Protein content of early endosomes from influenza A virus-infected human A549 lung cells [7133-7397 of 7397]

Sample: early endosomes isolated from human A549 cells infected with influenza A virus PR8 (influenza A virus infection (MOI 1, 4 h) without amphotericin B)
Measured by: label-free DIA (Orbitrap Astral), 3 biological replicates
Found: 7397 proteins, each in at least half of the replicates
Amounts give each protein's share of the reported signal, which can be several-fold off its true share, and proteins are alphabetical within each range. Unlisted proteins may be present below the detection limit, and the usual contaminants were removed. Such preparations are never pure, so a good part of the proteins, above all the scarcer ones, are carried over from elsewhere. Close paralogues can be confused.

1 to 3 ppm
gene name	name	annotated in
A8K9V0	Phospholipid scramblase	
ACSS1	Acetyl-coenzyme A synthetase 2-like, mitochondrial	mitochondrion
ACYP2	Acylphosphatase-2	
AJM1	Apical junction component 1 homolog	apical cell membrane and cell projection
AKAP8	A-kinase anchor protein 8	nucleus and nucleolus
ALKBH1	Nucleic acid dioxygenase ALKBH1	nucleus and mitochondrion
AMER1	APC membrane recruitment protein 1	cytoplasm and cell membrane
AMY1B/AMY1C/AMY1A	Alpha-amylase 1B	secreted
AMZ2	Archaemetzincin-2	
ANKRD2	Ankyrin repeat domain-containing protein 2	cytoplasm and myofibril
AP5Z1	AP-5 complex subunit zeta-1	cytoplasm and nucleus
AREG	Amphiregulin	membrane
ARHGEF37	Rho guanine nucleotide exchange factor 37	
ARID4B	AT-rich interactive domain-containing protein 4B	nucleus and cytoplasm
AS3MT	Arsenite methyltransferase	cytoplasm and cytosol
ATP2A1	Sarcoplasmic/endoplasmic reticulum calcium ATPase 1	endoplasmic reticulum and sarcoplasmic reticulum membrane
B3GALNT2	UDP-GalNAc:beta-1,3-N-acetylgalactosaminyltransferase 2	Golgi and endoplasmic reticulum
B7Z390	cDNA FLJ53336, highly similar to ADAM 15	
BAG4	BAG family molecular chaperone regulator 4	cytoplasm
BAZ2A	Bromodomain adjacent to zinc finger domain protein 2A	nucleus and nucleolus
BCAS4	Breast carcinoma-amplified sequence 4	cytoplasm
BCL9	B-cell CLL/lymphoma 9 protein	nucleus
BGN	Biglycan	secreted and extracellular space
BNIP3L	BCL2/adenovirus E1B 19 kDa protein-interacting protein 3-like	nucleus and endoplasmic reticulum
BOLA3	BolA-like protein 3	mitochondrion
C15orf39	Uncharacterized protein C15orf39	
C3orf38	Uncharacterized protein C3orf38	
C9JQL5	Putative dispanin subfamily A member 2d	membrane
CACNA1H	Voltage-dependent T-type calcium channel subunit alpha-1H	cell membrane
CAMK2A	Calcium/calmodulin-dependent protein kinase type II subunit alpha	synapse and postsynaptic density
CAMKK1	Calcium/calmodulin-dependent protein kinase kinase 1	cytoplasm and nucleus
CAPN15	Calpain-15	
CBS	Cystathionine beta-synthase	cytoplasm and nucleus
CCDC14	Coiled-coil domain-containing protein 14	cytoplasm and cytoskeleton
CCDC57	Coiled-coil domain-containing protein 57	cytoplasm and cytoskeleton
CCDC92	Coiled-coil domain-containing protein 92	cytoplasm and cytoskeleton
CCNT1	Cyclin-T1	nucleus
CD22	B-cell receptor CD22	cell membrane
CDC20	Cell division cycle protein 20 homolog	cytoplasm and cytoskeleton
CDR2L	Cerebellar degeneration-related protein 2-like	
CEP78	Centrosomal protein of 78 kDa	cytoplasm and cytoskeleton
CEP85	Centrosomal protein of 85 kDa	cytoplasm and cytoskeleton
CERK	Ceramide kinase	cytoplasm and cell membrane
CHI3L1	Chitinase-3-like protein 1	secreted and extracellular space
COL8A1	Collagen alpha-1(VIII) chain	secreted and extracellular space
COQ5	2-methoxy-6-polyprenyl-1,4-benzoquinol methylase, mitochondrial	mitochondrion
COQ6	Ubiquinone biosynthesis monooxygenase COQ6, mitochondrial	mitochondrion and Golgi
CRADD	Death domain-containing protein CRADD	cytoplasm and nucleus
CREBBP	CREB-binding protein	cytoplasm and nucleus
CUL9	Cullin-9	cytoplasm
D2HGDH	D-2-hydroxyglutarate dehydrogenase, mitochondrial	mitochondrion
DDX60L	Probable ATP-dependent RNA helicase DDX60-like	
DEPDC5	GATOR1 complex protein DEPDC5	lysosome and cytoplasm
DISP2	Protein dispatched homolog 2	membrane
DKFZp586J0620	Cold shock domain-containing protein E1	
DPCD	Protein DPCD	
DPYD	Dihydropyrimidine dehydrogenase [NADP(+)]	cytoplasm
DSN1	Kinetochore-associated protein DSN1 homolog	nucleus and chromosome
DZIP3	E3 ubiquitin-protein ligase DZIP3	cytoplasm
E2F4	Transcription factor E2F4	nucleus
EDAR	Tumor necrosis factor receptor superfamily member EDAR	membrane
EHMT1	Histone-lysine N-methyltransferase EHMT1	nucleus and chromosome
ELL	RNA polymerase II elongation factor ELL	nucleus and cajal body
ENPP5	Ectonucleotide pyrophosphatase/phosphodiesterase family member 5	secreted and membrane
EPHX4	Epoxide hydrolase 4	membrane
ERCC6	DNA excision repair protein ERCC-6	nucleus and chromosome
ETNK1	Ethanolamine kinase 1	cytoplasm
F2R	Proteinase-activated receptor 1	cell membrane
F3	Tissue factor	membrane and secreted
FAM117B	Protein FAM117B	
FAM135A	Protein FAM135A	
FBXL4	F-box/LRR-repeat protein 4	cytoplasm and nucleus
FBXO7	F-box only protein 7	cytoplasm and nucleus
GAMT	Guanidinoacetate N-methyltransferase	
GAS2L1	GAS2-like protein 1	cytoplasm and cytoskeleton
GATC	Glutamyl-tRNA(Gln) amidotransferase subunit C, mitochondrial	mitochondrion
GNA14	Guanine nucleotide-binding protein subunit alpha-14	
GNG4	Guanine nucleotide-binding protein G(I)/G(S)/G(O) subunit gamma-4	cell membrane
GPAM	Glycerol-3-phosphate acyltransferase 1, mitochondrial	mitochondrion
GPN1	GPN-loop GTPase 1	cytoplasm and nucleus
GPX3	Glutathione peroxidase 3	secreted
GSAP	Gamma-secretase-activating protein	Golgi
GTF2H3	General transcription factor IIH subunit 3	nucleus
GTPBP6	Putative GTP-binding protein 6	
GXYLT2	Glucoside xylosyltransferase 2	membrane
HAUS7	HAUS augmin-like complex subunit 7	cytoplasm and cytoskeleton
HDAC3	Histone deacetylase 3	nucleus and chromosome
HLA-DRA	HLA class II histocompatibility antigen, DR alpha chain	cell membrane and endoplasmic reticulum
HMCES	Abasic site processing protein HMCES	chromosome
HMG20B	SWI/SNF-related matrix-associated actin-dependent regulator of chromatin subfamily E member 1-related	nucleus and chromosome
HS6ST1	Heparan-sulfate 6-O-sulfotransferase 1	membrane
HYPK	Huntingtin-interacting protein K	nucleus and cytoplasm
IBA57	Iron-sulfur cluster assembly factor IBA57, mitochondrial	mitochondrion
IGSF1	Immunoglobulin superfamily member 1	membrane and secreted
INCENP	Inner centromere protein	nucleus and chromosome
INTS2	Integrator complex subunit 2	nucleus and cytoplasm
INTS6	Integrator complex subunit 6	nucleus and chromosome
IPO13	Importin-13	cytoplasm and nucleus
JADE1	Protein Jade-1	nucleus and chromosome
KBTBD11	Kelch repeat and BTB domain-containing protein 11	
KCTD13	BTB/POZ domain-containing adapter for CUL3-mediated RhoA degradation protein 1	nucleus
KLHL2	Kelch-like protein 2	cytoplasm and cytoskeleton
KLHL25	Kelch-like protein 25	
KLHL7	Kelch-like protein 7	nucleus and cytoplasm
KLK5	Kallikrein-5	secreted
L3MBTL3	Lethal(3)malignant brain tumor-like protein 3	nucleus
LIPG	Endothelial lipase	secreted
LPIN3	Phosphatidate phosphatase LPIN3	nucleus
LRRC14	Leucine-rich repeat-containing protein 14	cytoplasm
LSM14B	Protein LSM14 homolog B	cytoplasm and cytoplasmic ribonucleoprotein granule
LYSMD4	LysM and putative peptidoglycan-binding domain-containing protein 4	membrane
MACROD1	ADP-ribose glycohydrolase MACROD1	nucleus
MAP3K6	Mitogen-activated protein kinase kinase kinase 6	
MAP3K9	Mitogen-activated protein kinase kinase kinase 9	
MAPK8IP3	C-Jun-amino-terminal kinase-interacting protein 3	cytoplasm and Golgi
MCCC1	Methylcrotonoyl-CoA carboxylase subunit alpha, mitochondrial	mitochondrion
MED4	Mediator of RNA polymerase II transcription subunit 4	nucleus
MELK	Maternal embryonic leucine zipper kinase	cell membrane
MFSD11	UNC93-like protein MFSD11	membrane
MGME1	Mitochondrial genome maintenance exonuclease 1	mitochondrion
MID1IP1	Mid1-interacting protein 1	nucleus and cytoplasm
MID2	Probable E3 ubiquitin-protein ligase MID2	cytoplasm and cytoskeleton
MIDEAS	Mitotic deacetylase-associated SANT domain protein	nucleus
MOB3A	MOB kinase activator 3A	
MRPL17	Large ribosomal subunit protein bL17m	mitochondrion
MRPS35	Small ribosomal subunit protein mS35	mitochondrion
MTIF2	Translation initiation factor IF-2, mitochondrial	mitochondrion
MUS81	Structure-specific endonuclease subunit MUS81	nucleus and nucleolus
MYL2	Myosin regulatory light chain 2, ventricular/cardiac muscle isoform	cytoplasm and myofibril
MYOM2	Myomesin-2	cytoplasm and myofibril
NANP	N-acylneuraminate-9-phosphatase	
NDNF	Protein NDNF	secreted
NDUFAF7	Protein arginine methyltransferase NDUFAF7, mitochondrial	mitochondrion
NGLY1	Peptide-N(4)-(N-acetyl-beta-glucosaminyl)asparagine amidase	cytoplasm
NINL	Ninein-like protein	cytoplasm and cytoskeleton
NPTX2	Neuronal pentraxin-2	secreted
NR2C2	Nuclear receptor subfamily 2 group C member 2	nucleus
NR2C2AP	Nuclear receptor 2C2-associated protein	nucleus
NSMCE2	E3 SUMO-protein ligase NSE2	nucleus and chromosome
NT5C3B	7-methylguanosine phosphate-specific 5'-nucleotidase	cytoplasm
NTAQ1	Protein N-terminal glutamine amidohydrolase	cytoplasm and cytosol
NUDT12	NAD-capped RNA hydrolase NUDT12	cytoplasm and peroxisome
ORC3	Origin recognition complex subunit 3	nucleus and chromosome
OSGIN1	Oxidative stress-induced growth inhibitor 1	midbody
OXSM	3-oxoacyl-[acyl-carrier-protein] synthase, mitochondrial	mitochondrion
PBX1	Pre-B-cell leukemia transcription factor 1	nucleus
PCDHAC2	Protocadherin alpha-C2	cell membrane
PCED1B	PC-esterase domain-containing protein 1B	
PHF3	PHD finger protein 3	
PLD6	Mitochondrial cardiolipin hydrolase	mitochondrion and Golgi
PMM1	Phosphomannomutase 1	cytoplasm
POLR3D	DNA-directed RNA polymerase III subunit RPC4	nucleus
POT1	Protection of telomeres protein 1	nucleus and chromosome
POU2F2/POU2F1/POU2F3	POU domain, class 2, transcription factor 2	cytoplasm and nucleus
PRPF18	Pre-mRNA-splicing factor 18	nucleus
PRR12	Proline-rich protein 12	nucleus and postsynaptic density
Q86SW1	ITGA3 protein	
QRICH1	Transcriptional regulator QRICH1	nucleus and cytoplasm
RAD51C	DNA repair protein RAD51 homolog 3	nucleus and cytoplasm
RAPGEF1	Rap guanine nucleotide exchange factor 1	early endosome
RBPMS	RNA-binding protein with multiple splicing	nucleus and cytoplasm
RDH12	Retinol dehydrogenase 12	endoplasmic reticulum
RETREG1	Reticulophagy regulator 1	Golgi and endoplasmic reticulum
RILP	Rab-interacting lysosomal protein	late endosome membrane and lysosome
RNASEH1	Ribonuclease H1	cytoplasm
RNF123	E3 ubiquitin-protein ligase RNF123	cytoplasm
RNF2	E3 ubiquitin-protein ligase RING2	nucleus and cytoplasm
RPAP2	Putative RNA polymerase II subunit B1 CTD phosphatase RPAP2	cytoplasm and nucleus
RSBN1L	Lysine-specific demethylase RSBN1L	nucleus
RWDD2B	RWD domain-containing protein 2B	
RXRA	Retinoic acid receptor RXR-alpha	nucleus and cytoplasm
SEMA3E	Semaphorin-3E	secreted
SEMG2	Semenogelin-2	secreted
SEPTIN5	Septin-5	cytoplasm and cytoskeleton
SLC31A1	High affinity copper uptake protein 1	cell membrane and early endosome membrane
SMAD2	Mothers against decapentaplegic homolog 2	cytoplasm and nucleus
SMOC1	SPARC-related modular calcium-binding protein 1	secreted and extracellular space
SMPD3	Sphingomyelin phosphodiesterase 3	Golgi and cell membrane
SNCA	Alpha-synuclein	cytoplasm and membrane
SNN	Stannin	mitochondrion
SRCAP	Helicase SRCAP	nucleus
STK25	Serine/threonine-protein kinase 25	cytoplasm and Golgi
STK38L	Serine/threonine-protein kinase 38-like	cytoplasm and cytoskeleton
SUSD5	Sushi domain-containing protein 5	membrane
SYT12	Synaptotagmin-12	cytoplasmic vesicle and secretory vesicle
SYTL1	Synaptotagmin-like protein 1	cell membrane
TBC1D19	TBC1 domain family member 19	
TCP11L2	T-complex protein 11-like protein 2	cytoplasm and cytoskeleton
TEFM	Transcription elongation factor, mitochondrial	mitochondrion
TESK1	Dual specificity testis-specific protein kinase 1	cytoplasm and perinuclear region
TFPT	TCF3 fusion partner	nucleus
TGIF1	Homeobox protein TGIF1	nucleus
TMBIM4	Protein lifeguard 4	Golgi
TMEM9B	Transmembrane protein 9B	lysosome and early endosome membrane
TMOD2	Tropomodulin-2	cytoplasm and cytoskeleton
TMT1A	Thiol S-methyltransferase TMT1A	lipid droplet and endoplasmic reticulum
TNIK	TRAF2 and NCK-interacting protein kinase	nucleus and cytoplasm
TNNI1	Troponin I, slow skeletal muscle	
TNNT3	Troponin T, fast skeletal muscle	
TRAF3IP1	TRAF3-interacting protein 1	cytoplasm and cytoskeleton
TRAF6	TNF receptor-associated factor 6	cytoplasm and cell cortex
TRMU	Mitochondrial tRNA-specific 2-thiouridylase 1	mitochondrion
TSC22D2	TSC22 domain family protein 2	
TSEN2	tRNA-splicing endonuclease subunit Sen2	nucleus and nucleolus
TSPAN10	Tetraspanin-10	cell membrane
TTC31	Tetratricopeptide repeat protein 31	
TTC39B	Tetratricopeptide repeat protein 39B	
TYW3	tRNA wybutosine-synthesizing protein 3 homolog	
UBE2G2	Ubiquitin-conjugating enzyme E2 G2	endoplasmic reticulum and lipid droplet
UBXN7	UBX domain-containing protein 7	nucleus
UHRF1	E3 ubiquitin-protein ligase UHRF1	nucleus
ULK2	Serine/threonine-protein kinase ULK2	cytoplasmic vesicle membrane
UMOD	Uromodulin	apical cell membrane and basolateral cell membrane
USP48	Ubiquitin carboxyl-terminal hydrolase 48	cytoplasm and nucleus
USP9Y	Ubiquitin carboxyl-terminal hydrolase 9Y	
VEPH1	Ventricular zone-expressed PH domain-containing protein homolog 1	cell membrane
WIZ	Protein Wiz	nucleus
WWC3	Protein WWC3	cytoplasm and cytosol
WWTR1	WW domain-containing transcription regulator protein 1	nucleus and cytoplasm
YY1	Transcriptional repressor protein YY1	nucleus
ZC3HC1	Zinc finger C3HC-type protein 1	nucleus
ZCCHC14	Zinc finger CCHC domain-containing protein 14	
ZMYM2	Zinc finger MYM-type protein 2	nucleus
ZNF281	Zinc finger protein 281	nucleus
ZNF385A	Zinc finger protein 385A	cytoplasm and nucleus
ZNF702P	Putative zinc finger protein 702	nucleus
ZNF768	Zinc finger protein 768	nucleus and chromosome
ZRANB2	Zinc finger Ran-binding domain-containing protein 2	nucleus

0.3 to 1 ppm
symbol	protein name	annotated in
AGGF1	Angiogenic factor with G patch and FHA domains 1	cytoplasm and secreted
ARL6	ADP-ribosylation factor-like protein 6	cell projection and cilium membrane
ARMC9	LisH domain-containing protein ARMC9	cytoplasm and cytoskeleton
ATM	Serine-protein kinase ATM	nucleus and cytoplasmic vesicle
B2R5J1	Gamma-aminobutyric acid receptor-associated protein	
B3KW79	Carboxypeptidase	
BRD2	Bromodomain-containing protein 2	nucleus and chromosome
CBX6	Chromobox protein homolog 6	nucleus and chromosome
CRNN	Cornulin	cytoplasm
DLG4	Disks large homolog 4	cell membrane and postsynaptic density
DNER	Delta and Notch-like epidermal growth factor-related receptor	cell membrane
FHIP1B	FHF complex subunit HOOK-interacting protein 1B	
FPGT	Fucose-1-phosphate guanylyltransferase	cytoplasm
GLI2	Zinc finger protein GLI2	nucleus and cytoplasm
GPATCH4	G patch domain-containing protein 4	
HEMK2	Methyltransferase HEMK2	nucleus
INIP	SOSS complex subunit C	nucleus
KLF10	Krueppel-like factor 10	nucleus
LEPROT	Leptin receptor gene-related protein	Golgi and endosome membrane
MTERF3	Transcription termination factor 3, mitochondrial	mitochondrion
NEK3	Serine/threonine-protein kinase Nek3	cytoplasm and cell projection
NPRL3	GATOR1 complex protein NPRL3	lysosome
PDE4DIP	Myomegalin	Golgi and cytoplasm
PJA2	E3 ubiquitin-protein ligase Praja-2	cytoplasm and cell membrane
PLCD1	1-phosphatidylinositol 4,5-bisphosphate phosphodiesterase delta-1	
PPP4R2	Serine/threonine-protein phosphatase 4 regulatory subunit 2	cytoplasm and cytoskeleton
SETDB1	Histone-lysine N-methyltransferase SETDB1	nucleus and cytoplasm
SLC25A21	Mitochondrial 2-oxodicarboxylate carrier	mitochondrion
SLC35D1	Nucleotide sugar transporter SLC35D1	endoplasmic reticulum
SLC4A8	Electroneutral sodium bicarbonate exchanger 1	apical cell membrane and basolateral cell membrane
TOPBP1	DNA topoisomerase 2-binding protein 1	nucleus and chromosome
TRIM24	Transcription intermediary factor 1-alpha	nucleus and cytoplasm
TTL	Tubulin--tyrosine ligase	
USP28	Ubiquitin carboxyl-terminal hydrolase 28	nucleus and nucleoplasm
USP31	Ubiquitin carboxyl-terminal hydrolase 31	
WDTC1	WD and tetratricopeptide repeats protein 1	
ZMYND8	MYND-type zinc finger-containing chromatin reader ZMYND8	nucleus and chromosome